# NBA1, Protein NBA1, Saccharomyces cerevisiae

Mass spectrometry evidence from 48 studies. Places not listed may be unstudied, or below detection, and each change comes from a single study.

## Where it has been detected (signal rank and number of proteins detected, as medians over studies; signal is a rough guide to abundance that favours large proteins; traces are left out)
  colonies  #1200 of 2500 (1 study)
  cultured cells  #1700 of 3700 (41 studies, middle half 1300 to 2000)

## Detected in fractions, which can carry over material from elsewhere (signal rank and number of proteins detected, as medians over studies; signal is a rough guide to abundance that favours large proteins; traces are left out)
  cultured cells, chromatin  #990 of 4600 (1 study)
  cultured cells, crude membranes  #930 of 3500 (1 study)

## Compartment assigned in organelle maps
  cytosol  yeast cells

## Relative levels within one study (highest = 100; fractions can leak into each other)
  fractions of cultured cells: ER membranes, Rtn1 immunoisolation 100, crude membranes 53, whole 50, carbonate-washed membranes 40
  fractions of cultured cells: 30 kDa filter retentate 100, 50 kDa filter retentate 93, 100 kDa filter retentate 48
  fractions of cultured cells: 1,000 g pellet 100, 3,000 g pellet 83, 6,000 g pellet 60, 12,000 g pellet 59, down to 78,000 g pellet 33

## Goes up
  NatB catalytic subunit (naa20) knockout vs wild type, both in synthetic complete medium at 30 °C — BY4741 yeast cells — 1.7-fold (n=4)

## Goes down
  tunicamycin (4 h) vs untreated — wild-type Saccharomyces cerevisiae cells grown in SCD medium — 4.3-fold (n=4)
  Zeocin vs untreated, in wild-type cells — chromatin fraction of alpha-factor G1-arrested Saccharomyces cerevisiae cells — 1.8-fold (n=3)
  atg13 pho81 double deletion vs wild type, both under nitrogen starvation — Saccharomyces cerevisiae W303-derived yeast cells — 1.6-fold (n=3)
  desiccated and rehydrated soluble fraction vs total lysate — clarified lysate of Saccharomyces cerevisiae BY4742 cells from log-phase culture — 1.7-fold (n=3)
  2 ug/ml tunicamycin (3 h) vs untreated — whole-cell homogenate of Saccharomyces cerevisiae (strain SSY122) cells grown in SCD medium — 2.3-fold (n=3)

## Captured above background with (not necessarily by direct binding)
  GFP-Atg11 pull-down vs GFP alone — anti-GFP pull-downs from phosphate-starved Saccharomyces cerevisiae cells — quantified only in Atg11 with Pho81 (n=4)

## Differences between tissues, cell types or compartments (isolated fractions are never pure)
  Rtn1-isolated ER membranes vs whole cell lysate — Saccharomyces cerevisiae cells expressing Rtn1 bait grown in SCD complete medium — 2.1-fold higher (n=3)

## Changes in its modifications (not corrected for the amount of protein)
  S115 phosphorylation (Q08229): nitrogen starvation vs exponential growth, wild type — Saccharomyces cerevisiae wild-type cells grown in synthetic dextrose complete medium — 2-fold lower (n=6)
  S138 phosphorylation (Q08229): nitrogen starvation vs exponential growth, wild type — Saccharomyces cerevisiae wild-type cells grown in synthetic dextrose complete medium — 2.8-fold lower (n=6)
  S154 phosphorylation (Q08229): starvation vs exponential growth — Saccharomyces cerevisiae BY4741 cells — 3.3-fold lower (n=2)
  S177 phosphorylation (Q08229): nocodazole mitotic arrest (90 min) vs early S-phase (30 min) after release from G1 — W303 Saccharomyces cerevisiae cells synchronized in G1 with alpha factor and released — 1.3-fold lower (n=3)
  S180 phosphorylation (Q08229): nitrogen starvation vs exponential growth, wild type — Saccharomyces cerevisiae wild-type cells grown in synthetic dextrose complete medium — 1.5-fold lower (n=6)
  S188 phosphorylation (Q08229): nitrogen starvation vs exponential growth, wild type — Saccharomyces cerevisiae wild-type cells grown in synthetic dextrose complete medium — 1.7-fold lower (n=6)
  S194 phosphorylation (Q08229): rim15 deletion vs wild type, both treated with rapamycin for 1 h — Saccharomyces cerevisiae cells grown in synthetic dextrose complete medium — 2.2-fold lower (n=3)
  S194 phosphorylation (Q08229): 8 days of starvation vs exponential growth, both untreated — Saccharomyces cerevisiae cells grown in SD medium — quantified only in exponential untreated (n=3)
  S21 phosphorylation (Q08229): nitrogen starvation vs exponential growth, wild type — Saccharomyces cerevisiae wild-type cells grown in synthetic dextrose complete medium — 1.6-fold lower (n=6)
  S21 phosphorylation (Q08229): starvation vs exponential growth — Saccharomyces cerevisiae BY4741 cells — quantified only in Exponential (n=2)
  S217 phosphorylation (Q08229): nitrogen starvation vs exponential growth, wild type — Saccharomyces cerevisiae wild-type cells grown in synthetic dextrose complete medium — 1.5-fold lower (n=6)
  S218 phosphorylation (Q08229): nitrogen starvation vs exponential growth, wild type — Saccharomyces cerevisiae wild-type cells grown in synthetic dextrose complete medium — 1.5-fold lower (n=6)
  S26 phosphorylation (Q08229): nitrogen starvation vs exponential growth, wild type — Saccharomyces cerevisiae wild-type cells grown in synthetic dextrose complete medium — 1.5-fold lower (n=6)
  S322 phosphorylation (Q08229): nitrogen starvation vs exponential growth, wild type — Saccharomyces cerevisiae wild-type cells grown in synthetic dextrose complete medium — 1.6-fold higher (n=6)
  S61 phosphorylation (Q08229): nitrogen starvation vs exponential growth, wild type — Saccharomyces cerevisiae wild-type cells grown in synthetic dextrose complete medium — 1.9-fold lower (n=6)
  T141 phosphorylation (Q08229): nitrogen starvation vs exponential growth, wild type — Saccharomyces cerevisiae wild-type cells grown in synthetic dextrose complete medium — 2.9-fold lower (n=6)
  T373 phosphorylation (Q08229): starvation vs exponential growth — Saccharomyces cerevisiae BY4741 cells — 2.4-fold lower (n=2)
  T41 phosphorylation (Q08229): nitrogen starvation vs exponential growth, wild type — Saccharomyces cerevisiae wild-type cells grown in synthetic dextrose complete medium — 1.6-fold lower (n=6)